== Metabolites in ATF4-knockout human U2OS cells after 8 h of synthetic PERK activation (HILIC negative mode) ==

Human U2OS osteosarcoma cells carry an engineered PERK kinase that dimerizes and activates when the small molecule AP20187 is added. This switches on the integrated stress response, in which phosphorylation of eIF2α slows general translation, without the wider ER stress that usually triggers PERK. These cells also lack ATF4, the main transcription factor of this response, so the comparison shows metabolic changes that arise without it. Cells given AP20187 for 8 hours are compared with cells given only the ethanol vehicle.

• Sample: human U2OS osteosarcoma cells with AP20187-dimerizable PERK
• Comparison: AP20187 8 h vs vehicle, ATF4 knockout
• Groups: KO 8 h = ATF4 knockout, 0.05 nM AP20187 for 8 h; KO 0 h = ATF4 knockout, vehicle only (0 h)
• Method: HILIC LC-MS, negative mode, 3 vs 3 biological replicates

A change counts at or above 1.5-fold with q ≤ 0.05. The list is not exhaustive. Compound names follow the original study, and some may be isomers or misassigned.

Of 178 compounds tested, 5 were higher and 1 lower in “KO 8 h” than in “KO 0 h”.

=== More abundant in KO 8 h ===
molecule	fold	replicates agreeing
Phosphoethanolamine	2.3×	3/3
Phosphoserine	2×	3/3
CDP-ethanolamine	1.9×	3/3
Orotic acid	1.8×	3/3
Glucose 6-phosphate	1.6×	3/3

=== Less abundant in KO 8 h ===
compound	fold	replicates agreeing
Glyceraldehyde 3-phosphate	1.8×	3/3

Phosphoethanolamine and CDP-ethanolamine both rise, as do phosphoserine and orotic acid. The first two are intermediates of the CDP-ethanolamine (Kennedy) route to phosphatidylethanolamine, which suggests lipid synthesis shifts even without ATF4. The vehicle control was harvested at the start, not after 8 hours, so some of the difference may reflect time in culture.